## Proteins co-purifying with endogenous dCoREST from Drosophila melanogaster S2 cell nuclear extracts

CoREST is a corepressor scaffold that brings the histone demethylase LSD1 and class I histone deacetylases together on chromatin to silence genes. Here an antibody recognising both Drosophila CoREST isoforms was crosslinked to beads and used to pull down endogenous dCoREST and its partners from nuclear extracts of S2 cells. Pull-downs with non-specific rabbit IgG served as the background control.

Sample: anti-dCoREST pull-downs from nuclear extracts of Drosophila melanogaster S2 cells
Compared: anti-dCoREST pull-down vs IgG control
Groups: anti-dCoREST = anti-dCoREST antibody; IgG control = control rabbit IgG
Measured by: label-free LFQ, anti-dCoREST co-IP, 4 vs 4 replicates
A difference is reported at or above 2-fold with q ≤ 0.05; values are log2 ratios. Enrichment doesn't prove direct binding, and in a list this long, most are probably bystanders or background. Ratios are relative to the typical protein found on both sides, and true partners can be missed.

Of 396 proteins tested, 118 were enriched.

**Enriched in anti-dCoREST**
l(3)mbt LD05287p  +12.3, 4/4 agree
CoRest CoRest, isoform G  +12.0, 4/4 agree
EG:100G10. CG2662, isoform A  +12.0, 4/4 agree
Dmel\CG111 C2H2-type domain-containing protein  +9.6, 4/4 agree
Su(var)3-3 Possible lysine-specific histone demethylase 1  +9.4, 4/4 agree
Lint-1 L(3)mbt interacting protein 1, isoform A  +9.1, 4/4 agree
gw Protein Gawky  +9.1, 4/4 agree
ear ENL/AF9-related, isoform A  +8.6, 4/4 agree
Dis3l2 Dis3 like 3'-5' exoribonuclease 2, isoform A  +8.3, 4/4 agree
east EG:133E12.4 protein  +7.9, 4/4 agree
Mes2 Mesoderm-expressed 2, isoform B  +7.8, 4/4 agree
spen Split ends, isoform H  +7.6, 4/4 agree
Dmel\CG12768 FI03846p  +7.3, 4/4 agree
mod(mdg4) Modifier of mdg4  +7.3, 4/4 agree
Rbcn-3A Rabconnectin-3A  +6.9, 4/4 agree
Dmel\CG993 CG9932, isoform A  +6.8, 4/4 agree
bon Bonus, isoform D  +6.5, 4/4 agree
G9a G9a, isoform A  +6.4, 4/4 agree
HDAC1 Histone deacetylase HDAC1  +6.4, 4/4 agree
Arc1 Activity-regulated cytoskeleton associated protein 1  +6.3, 4/4 agree
Su(z)2 Protein suppressor 2 of zeste  +5.7, 4/4 agree
Tailor Terminal uridylyltransferase Tailor  +5.6, 4/4 agree
Atac3 Ada2a-containing complex component 3, isoform B  +5.3, 4/4 agree
Dpy-30L1 Protein dpy-30 homolog  +5.3, 4/4 agree
Dmel\CG155 Uncharacterized protein, isoform B  +5.2, 4/4 agree
Dmel\CG569 CG5694, isoform A  +4.9, 4/4 agree
ph-p Polyhomeotic-proximal chromatin protein  +4.8, 4/4 agree
lola Longitudinals lacking protein, isoforms A/B/D/L  +4.3, 4/4 agree
Tbc1d15-17 TBC1 domain family member 15  +4.1, 4/4 agree
CCT8 T-complex protein 1 subunit theta  +3.9, 4/4 agree
CCT4 T-complex protein 1 subunit delta  +3.9, 4/4 agree
nvy Nervy, isoform B  +3.8, 4/4 agree
CCT7 T-complex protein 1 subunit eta  +3.8, 4/4 agree
Dmel\CG400 CG4004, isoform A  +3.6, 4/4 agree
CCT2 T-complex protein 1 subunit beta  +3.5, 4/4 agree
par-1 Par-1, isoform R  +3.3, 4/4 agree
crp Activator protein 4  +3.3, 4/4 agree
PCNA Proliferating cell nuclear antigen  +3.3, 4/4 agree
CCT3 T-complex protein 1 subunit gamma  +3.1, 4/4 agree
CCT1 T-complex protein 1 subunit alpha  +3.1, 4/4 agree
Ndf Cytokine-like nuclear factor N-PAC  +3.0, 4/4 agree
egl Egalitarian, isoform B  +3.0, 4/4 agree
Nup98-96 Nuclear pore complex protein Nup98-Nup96  +2.9, 4/4 agree
Hsc70-5 Heat shock 70 kDa protein cognate 5  +2.9, 4/4 agree
CCT5 T-complex protein 1 subunit epsilon  +2.8, 4/4 agree
BicD Protein bicaudal D  +2.8, 4/4 agree
Mink LD43724p  +2.7, 4/4 agree
mip120 Protein lin-54 homolog  +2.7, 4/4 agree
CCT6 Chaperonin containing TCP1 subunit 6  +2.7, 4/4 agree
Su(var)205 Heterochromatin protein 1  +2.6, 4/4 agree
Rpn6 26S proteasome non-ATPase regulatory subunit 11  +2.6, 4/4 agree
Rpn7 26S proteasome non-ATPase regulatory subunit 6  +2.4, 4/4 agree
Ets97D DNA-binding protein Ets97D  +2.3, 4/4 agree
Q8MMD2 Epidermal growth factor receptor pathway substrate clone 15, isoform B  +2.2, 4/4 agree
kis Kismet, isoform F  +2.2, 4/4 agree
Cpsf6 Cleavage and polyadenylation specificity factor subunit 6  +2.1, 4/4 agree
gfzf GST-containing FLYWCH zinc-finger protein, isoform E  +2.1, 4/4 agree
Dmel\CG149 Uncharacterized protein, isoform C  +2.0, 4/4 agree
Dmel\CG3342 GH18625p  +2.0, 4/4 agree
Trl Transcription activator GAGA  +1.9, 4/4 agree
mip40 LD06557p  +1.8, 4/4 agree
BtbVII BTB-protein-VII, isoform A  +1.7, 4/4 agree
Dmel\CG751 CG7518, isoform F  +1.7, 4/4 agree
Trs31 Trafficking protein particle complex subunit 5  +1.7, 4/4 agree
iPLA2-VIA Calcium-independent phospholipase A2 VIA, isoform A  +1.7, 4/4 agree
ttk Protein tramtrack, beta isoform  +1.7, 4/4 agree
idc Identity crisis  +1.6, 4/4 agree
pav Kinesin-like protein  +1.6, 4/4 agree
Rpn3 Probable 26S proteasome non-ATPase regulatory subunit 3  +1.6, 4/4 agree
smid Smallminded protein  +1.4, 4/4 agree
Pitslre Serine/threonine-protein kinase PITSLRE  +1.3, 4/4 agree
Dmel\CG12301 LD31322p  +1.3, 4/4 agree
lolal Longitudinals lacking protein-like  +1.3, 4/4 agree
Kap-alpha3 Importin subunit alpha  +1.3, 4/4 agree
Nup153 Nuclear pore complex protein Nup153  +1.3, 4/4 agree
Rpn8 26S proteasome non-ATPase regulatory subunit 7  +1.3, 4/4 agree
CtBP C-terminal binding protein, isoform F  +1.2, 4/4 agree
Rpn1 26S proteasome non-ATPase regulatory subunit 2  +1.2, 2/2 agree
bab2 Protein bric-a-brac 2  +1.2, 4/4 agree
mip130 LD07342p  +1.2, 4/4 agree
Hsp27 Heat shock protein 27  +1.1, 4/4 agree
Hsp60A Heat shock protein 60A  +1.1, 4/4 agree
Mi-2 Chromodomain-helicase-DNA-binding protein Mi-2 homolog  +1.1, 4/4 agree
ken Transcription factor Ken  +1.1, 4/4 agree
cindr CIN85 and CD2AP related, isoform D  +1.1, 4/4 agree

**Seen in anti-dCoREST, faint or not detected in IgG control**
AGO1 Argonaute-1, isoform A  4/4 replicates
CG44249 RRM domain-containing protein  4/4 replicates
twz BTB/POZ domain-containing protein Tiwaz  4/4 replicates
Psc Polycomb group protein Psc  4/4 replicates
Ccdc85 Ccdc85  4/4 replicates
Rbcn-3B Rabconnectin-3B, isoform A  4/4 replicates
ebd1 Earthbound 1  4/4 replicates
px Plexus, isoform E  4/4 replicates
Pc Polycomb group protein Pc  4/4 replicates
Dmel\CG118 Protein RER1  4/4 replicates
Dmel\CG122 Uncharacterized protein  4/4 replicates
bun Protein bunched, class 2/F/G isoform  4/4 replicates
Mdh2 Malate dehydrogenase, mitochondrial  4/4 replicates
tai Taiman, isoform F  4/4 replicates
Dmel\CG423 Uncharacterized protein, isoform I  4/4 replicates
CG1218 Histone PARylation factor 1-like  4/4 replicates
Rpn9 26S proteasome regulatory complex subunit p39A  4/4 replicates
Snrnp25 GH21880p1  4/4 replicates
pst Pastrel, isoform E  4/4 replicates
Wdr82 WD repeat-containing protein 82  4/4 replicates
Dmel\CG363 CG3632, isoform J  4/4 replicates
lincRNA.1023 FI02109p  4/4 replicates
Snrnp59 LD39576p  4/4 replicates
Mvd Diphosphomevalonate decarboxylase  4/4 replicates
Hacl 2-hydroxyacyl-CoA lyase  4/4 replicates
cact NF-kappa-B inhibitor cactus  4/4 replicates
Dmel\CG10512 SD05439p1  4/4 replicates
Rpt2 26S proteasome regulatory subunit 4  4/4 replicates
Dmel\CG979 CG9795, isoform D  4/4 replicates
Dmel\CG338 CG3386, isoform A  4/4 replicates
Prp5 Probable ATP-dependent RNA helicase DDX46  4/4 replicates
lin-52 Lin-52, isoform A  4/4 replicates
hd Protein downstream neighbor of son homolog  4/4 replicates

Besides the bait, enriched proteins include the histone demethylase Su(var)3-3 (the fly LSD1), HDAC1 and the methyltransferase G9a, which fit the classic CoREST corepressor complex. L(3)mbt, the most enriched protein of all, and Lint-1 are also strongly enriched, as are several Polycomb group proteins (Pc and Psc only seen with the antibody, plus Su(z)2 and ph-p). A co-immunoprecipitation cannot tell direct binders from proteins that join through larger assemblies or shared chromatin.